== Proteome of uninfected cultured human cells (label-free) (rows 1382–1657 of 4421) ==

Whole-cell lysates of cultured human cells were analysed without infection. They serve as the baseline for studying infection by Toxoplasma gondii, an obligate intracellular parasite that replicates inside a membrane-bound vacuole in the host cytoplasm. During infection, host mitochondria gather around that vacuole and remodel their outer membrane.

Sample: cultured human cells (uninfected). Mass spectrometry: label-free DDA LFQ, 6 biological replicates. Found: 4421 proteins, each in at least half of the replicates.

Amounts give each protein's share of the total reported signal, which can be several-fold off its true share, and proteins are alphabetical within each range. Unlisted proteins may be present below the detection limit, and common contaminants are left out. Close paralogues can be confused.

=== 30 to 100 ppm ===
AAMP (Angio-associated migratory cell protein); AATF (Protein AATF); ABT1 (Activator of basal transcription 1); ACBD3 (Golgi resident protein GCP60); ADD1 (Alpha-adducin); ADNP (Activity-dependent neuroprotector homeobox protein); ADRM1 (Proteasomal ubiquitin receptor ADRM1); AHCTF1 (Protein ELYS).
AHCYL1 (S-adenosylhomocysteine hydrolase-like protein 1); AKR1A1 (Aldo-keto reductase family 1 member A1); AKR7A2 (Aflatoxin B1 aldehyde reductase member 2); ALG2 (Alpha-1,3/1,6-mannosyltransferase ALG2); ALKBH5 (RNA demethylase ALKBH5); ANXA7 (Annexin A7); AP2B1 (AP-2 complex subunit beta); AP3B1 (AP-3 complex subunit beta-1).
APMAP (Adipocyte plasma membrane-associated protein); ARID1A (AT-rich interactive domain-containing protein 1A); ARPC1A (Actin related protein 2/3 complex subunit 1A); ARPC2 (Actin-related protein 2/3 complex subunit 2); ARPC3 (Actin-related protein 2/3 complex subunit 3); ARPC5 (Actin-related protein 2/3 complex subunit 5); ATP2B1 (Plasma membrane calcium-transporting ATPase 1); ATP6V1C1 (V-type proton ATPase subunit C 1).
BAG3 (BAG family molecular chaperone regulator 3); BLVRA (Biliverdin reductase A); BOD1L1 (Biorientation of chromosomes in cell division protein 1-like 1); BUD23 (18S rRNA (guanine-N(7))-methyltransferase); BZW2 (eIF5-mimic protein 1); C19orf53 (Leydig cell tumor 10 kDa protein homolog); CCDC12 (Coiled-coil domain-containing protein 12); CCDC51 (Mitochondrial potassium channel).
CELF1 (CUGBP Elav-like family member 1); CEP170 (Centrosomal protein of 170 kDa); CETN2 (Centrin-2); CFAP298 (Cilia- and flagella-associated protein 298); CHAF1A (Chromatin assembly factor 1 subunit A); CHAF1B (Chromatin assembly factor 1 subunit B); CHCHD2/CHCHD2P9 (Coiled-coil-helix-coiled-coil-helix domain-containing protein 2); CIAPIN1 (Anamorsin).
CLIC4 (Chloride intracellular channel protein 4); CLPP (ATP-dependent Clp protease proteolytic subunit, mitochondrial); CLTB (Clathrin light chain B); CMSS1 (Protein CMSS1); CNDP2 (Cytosolic non-specific dipeptidase); COIL (Coilin); COLGALT1 (Procollagen galactosyltransferase 1); COPS3 (COP9 signalosome complex subunit 3).
COPZ1 (Coatomer subunit zeta-1); CORO1B (Coronin-1B); CRK (Adapter molecule crk); CRNKL1 (Crooked neck-like protein 1); CSNK2A2 (Casein kinase II subunit alpha'); CSTB (Cystatin-B); CTBP1 (C-terminal-binding protein 1); CWC15 (Spliceosome-associated protein CWC15 homolog).
CWC27 (Spliceosome-associated protein CWC27 homolog); DBI (Acyl-CoA-binding protein); DCAF13 (DDB1- and CUL4-associated factor 13); DCXR (L-xylulose reductase); DDX20 (Probable ATP-dependent RNA helicase DDX20); DDX50 (ATP-dependent RNA helicase DDX50); DDX51 (ATP-dependent RNA helicase DDX51); DHX16 (Pre-mRNA-splicing factor ATP-dependent RNA helicase DHX16).
DLGAP5 (Disks large-associated protein 5); DNAJA3 (DnaJ homolog subfamily A member 3, mitochondrial); DNAJC11 (DnaJ homolog subfamily C member 11); DNM1L (Dynamin-1-like protein); DPY30 (Protein dpy-30 homolog); DUSP3 (Dual specificity protein phosphatase 3); DYNC1I2 (Cytoplasmic dynein 1 intermediate chain 2); ECI2 (Enoyl-CoA delta isomerase 2).
ECPAS (Proteasome adapter and scaffold protein ECM29); EFHD2 (EF-hand domain-containing protein D2); EHD1 (EH domain-containing protein 1); EIF2AK2 (Interferon-induced, double-stranded RNA-activated protein kinase); EIF3K (Eukaryotic translation initiation factor 3 subunit K); EIF3M (Eukaryotic translation initiation factor 3 subunit M); EMG1 (Ribosomal RNA small subunit methyltransferase NEP1); EML4 (Echinoderm microtubule-associated protein-like 4).
EPB41L3 (Band 4.1-like protein 3); EPS15L1 (Epidermal growth factor receptor substrate 15-like 1); EXOSC1 (Exosome complex component CSL4); EXOSC2 (Exosome complex component RRP4); EXOSC6 (Exosome complex component MTR3); FAF2 (FAS-associated factor 2); FAM162A (Protein FAM162A); FKBP8 (Peptidyl-prolyl cis-trans isomerase FKBP8).
GADD45GIP1 (Large ribosomal subunit protein mL64); GAPVD1 (GTPase-activating protein and VPS9 domain-containing protein 1); GEMIN5 (Gem-associated protein 5); GINS3 (DNA replication complex GINS protein PSF3); GLA (Alpha-galactosidase A); GNG12 (Guanine nucleotide-binding protein G(I)/G(S)/G(O) subunit gamma-12); GNL3L (Guanine nucleotide-binding protein-like 3-like protein); GPS1 (COP9 signalosome complex subunit 1).
GSTK1 (Glutathione S-transferase kappa 1); GTF3C1 (General transcription factor 3C polypeptide 1); H0YC42 (Tumor protein D52); H3C1/H3-4/H3-5 (Histone H3.1); HAT1 (Histone acetyltransferase type B catalytic subunit); HCCS (Holocytochrome c-type synthase); HDHD5 (Haloacid dehalogenase-like hydrolase domain-containing 5); HECTD1 (E3 ubiquitin-protein ligase HECTD1).
HLA-A (HLA class I histocompatibility antigen, A alpha chain); HMGN5 (High mobility group nucleosome-binding domain-containing protein 5); HSPA14 (Heat shock 70 kDa protein 14); IDI1 (Isopentenyl-diphosphate Delta-isomerase 1); IGBP1 (Immunoglobulin-binding protein 1); IGF2R (Cation-independent mannose-6-phosphate receptor); ILKAP (Integrin-linked kinase-associated serine/threonine phosphatase 2C); IMPDH1 (Inosine-5'-monophosphate dehydrogenase 1).
JUP (Junction plakoglobin); KDM3B (Lysine-specific demethylase 3B); KIF23 (Kinesin-like protein KIF23); KIF4A (Chromosome-associated kinesin KIF4A); KPNA1 (Importin subunit alpha-5); LAMTOR1 (Ragulator complex protein LAMTOR1); LARP4B (La-related protein 4B); LAS1L (Ribosomal biogenesis protein LAS1L).
LSM2 (U6 snRNA-associated Sm-like protein LSm2); LSM3 (U6 snRNA-associated Sm-like protein LSm3); LSM4 (U6 snRNA-associated Sm-like protein LSm4); MAP1B (Microtubule-associated protein 1B); MAPK3 (Mitogen-activated protein kinase 3); MAPRE2 (Microtubule-associated protein RP/EB family member 2); MAZ (Myc-associated zinc finger protein); MDN1 (Midasin).
MID1 (E3 ubiquitin-protein ligase Midline-1); MIX23 (Protein MIX23); MMTAG2 (Multiple myeloma tumor-associated protein 2); MPI (Mannose-6-phosphate isomerase); MRM3 (rRNA methyltransferase 3, mitochondrial); MRPL19 (Large ribosomal subunit protein bL19m); MRPL24 (Large ribosomal subunit protein uL24m); MRPL4 (Large ribosomal subunit protein uL4m).
MRPL40 (Large ribosomal subunit protein mL40); MRPL44 (Large ribosomal subunit protein mL44); MRPL45 (Large ribosomal subunit protein mL45); MRPL48 (Large ribosomal subunit protein mL48); MRPL55 (Large ribosomal subunit protein mL55); MRPL9 (Large ribosomal subunit protein bL9m); MRPS11 (Small ribosomal subunit protein uS11m); MRPS16 (Small ribosomal subunit protein bS16m).
MRPS17 (Small ribosomal subunit protein uS17m); MRPS27 (Small ribosomal subunit protein mS27); MRPS35 (Small ribosomal subunit protein mS35); MTCH2 (Mitochondrial carrier homolog 2); MYCBP (c-Myc-binding protein); NAE1 (NEDD8-activating enzyme E1 regulatory subunit); NDUFA2 (NADH dehydrogenase [ubiquinone] 1 alpha subcomplex subunit 2); NDUFA6 (NADH dehydrogenase [ubiquinone] 1 alpha subcomplex subunit 6).
NDUFAF2 (NADH dehydrogenase [ubiquinone] 1 alpha subcomplex assembly factor 2); NDUFS2 (NADH dehydrogenase [ubiquinone] iron-sulfur protein 2, mitochondrial); NDUFS5 (NADH dehydrogenase [ubiquinone] iron-sulfur protein 5); NDUFV2 (NADH dehydrogenase [ubiquinone] flavoprotein 2, mitochondrial); NELFE (Negative elongation factor E); NHLRC2 (NHL repeat-containing protein 2); NIP7 (60S ribosome subunit biogenesis protein NIP7 homolog); NIPSNAP1 (Protein NipSnap homolog 1).
NKAP/NKAPL (NF-kappa-B-activating protein); NME1 (Nucleoside diphosphate kinase A); NOL10 (Nucleolar protein 10); NSUN5 (28S rRNA (cytosine-C(5))-methyltransferase); NUCB2 (Nucleobindin-2); NUP107 (Nuclear pore complex protein Nup107); NUP155 (Nuclear pore complex protein Nup155); NUP54 (Nucleoporin p54).
NUP62 (Nuclear pore glycoprotein p62); NVL (Nuclear valosin-containing protein-like); NXF1 (Nuclear RNA export factor 1); OGA (Protein O-GlcNAcase); PACSIN2 (Protein kinase C and casein kinase substrate in neurons protein 2); PELO (Protein pelota homolog); PELP1 (Proline-, glutamic acid- and leucine-rich protein 1); PFDN4 (Prefoldin subunit 4).
PFKL (ATP-dependent 6-phosphofructokinase, liver type); PGP (Glycerol-3-phosphate phosphatase); PGRMC2 (Membrane-associated progesterone receptor component 2); PHF5A (PHD finger-like domain-containing protein 5A); POLR2C (DNA-directed RNA polymerase II subunit RPB3); POM121C (Nuclear envelope pore membrane protein POM 121C); PPHLN1 (Periphilin-1); PPIE (Peptidyl-prolyl cis-trans isomerase E).
PPIG (Peptidyl-prolyl cis-trans isomerase G); PPM1F (Protein phosphatase 1F); PPME1 (Protein phosphatase methylesterase 1); PPP1CC (Serine/threonine-protein phosphatase PP1-gamma catalytic subunit); PPP1R14B (Protein phosphatase 1 regulatory subunit 14B); PRKAR1A (cAMP-dependent protein kinase type I-alpha regulatory subunit); PRP4K (Serine/threonine-protein kinase PRP4 homolog); PRPS2 (Ribose-phosphate pyrophosphokinase 2).
PTCD1 (Pentatricopeptide repeat-containing protein 1, mitochondrial); PTPN1 (Tyrosine-protein phosphatase non-receptor type 1); PTPN11 (Tyrosine-protein phosphatase non-receptor type 11); PTRH2 (Peptidyl-tRNA hydrolase 2, mitochondrial); PURA (Transcriptional activator protein Pur-alpha); PUS7 (Pseudouridylate synthase 7 homolog); RAB6A (Ras-related protein Rab-6A); RAB8A (Ras-related protein Rab-8A).
RACGAP1 (Rac GTPase-activating protein 1); RAD21 (Double-strand-break repair protein rad21 homolog); RBBP6 (E3 ubiquitin-protein ligase RBBP6); RBM42 (RNA-binding protein 42); RBX1 (E3 ubiquitin-protein ligase RBX1); RFC2 (Replication factor C subunit 2); RNASEH2A (Ribonuclease H2 subunit A); RNF2 (E3 ubiquitin-protein ligase RING2).
RO60 (RNA-binding protein RO60); RPA2 (Replication protein A 32 kDa subunit); RPAP3 (RNA polymerase II-associated protein 3); RPN2 (Dolichyl-diphosphooligosaccharide--protein glycosyltransferase subunit 2); RSL24D1 (Probable ribosome biogenesis protein RLP24); SCAF4 (SR-related and CTD-associated factor 4); SCAF8 (SR-related and CTD-associated factor 8); SCO1 (Protein SCO1 homolog, mitochondrial).
SCRIB (Protein scribble homolog); SDF4 (45 kDa calcium-binding protein); SEC13 (Protein SEC13 homolog); SEC16A (Protein transport protein Sec16A); SEC22B (Vesicle-trafficking protein SEC22b); SEC23IP (SEC23-interacting protein); SELENOO (Protein adenylyltransferase SelO, mitochondrial); SF3B6 (Splicing factor 3B subunit 6).
SH3GLB1 (Endophilin-B1); SLC16A1 (Monocarboxylate transporter 1); SLC25A1 (Tricarboxylate transport protein, mitochondrial); SLC4A1AP (Kanadaptin); SMCHD1 (Structural maintenance of chromosomes flexible hinge domain-containing protein 1); SMN1 (Survival motor neuron protein); SMNDC1 (Survival of motor neuron-related-splicing factor 30); SNRPC (U1 small nuclear ribonucleoprotein C).
SPCS2 (Signal peptidase complex subunit 2); SPTBN2 (Spectrin beta chain, non-erythrocytic 2); SRPRA (Signal recognition particle receptor subunit alpha); SUCLA2 (Succinate--CoA ligase [ADP-forming] subunit beta, mitochondrial); SURF6 (Surfeit locus protein 6); SYMPK (Symplekin); TBCE (Tubulin-specific chaperone E); TBL2 (Transducin beta-like protein 2).
TBL3 (Transducin beta-like protein 3); THOP1 (Thimet oligopeptidase); THUMPD1 (THUMP domain-containing protein 1); TIMM8A (Mitochondrial import inner membrane translocase subunit Tim8 A); TIMM9 (Mitochondrial import inner membrane translocase subunit Tim9); TMED9 (Transmembrane emp24 domain-containing protein 9); TMOD3 (Tropomodulin-3); TOMM20 (Mitochondrial import receptor subunit TOM20 homolog).
TOMM22 (Mitochondrial import receptor subunit TOM22 homolog); TOR1AIP1 (Torsin-1A-interacting protein 1); TSNAX (Translin-associated protein X); TUBB6 (Tubulin beta-6 chain); TUBG1/TUBG2 (Tubulin gamma-1 chain); TWF1 (Twinfilin-1); TWF2 (Twinfilin-2); UAP1 (UDP-N-acetylhexosamine pyrophosphorylase).
UBE2K (Ubiquitin-conjugating enzyme E2 K); UBE2T (Ubiquitin-conjugating enzyme E2 T); UQCRQ (Cytochrome b-c1 complex subunit 8); UTP11 (Probable U3 small nucleolar RNA-associated protein 11); UTP3 (Something about silencing protein 10); UTP4 (U3 small nucleolar RNA-associated protein 4 homolog); VPS4A (Vacuolar protein sorting-associated protein 4A); WDHD1 (WD repeat and HMG-box DNA-binding protein 1).
WDR12 (Ribosome biogenesis protein WDR12); WDR18 (WD repeat-containing protein 18); WDR36 (WD repeat-containing protein 36); WDR46 (WD repeat-containing protein 46); XPNPEP1 (Xaa-Pro aminopeptidase 1); XPO5 (Exportin-5); ZC3H18 (Zinc finger CCCH domain-containing protein 18); ZC3H4 (Zinc finger CCCH domain-containing protein 4).
ZNF207 (BUB3-interacting and GLEBS motif-containing protein ZNF207); ZNF24 (Zinc finger protein 24); ZNF512 (Zinc finger protein 512); ZPR1 (Zinc finger protein ZPR1).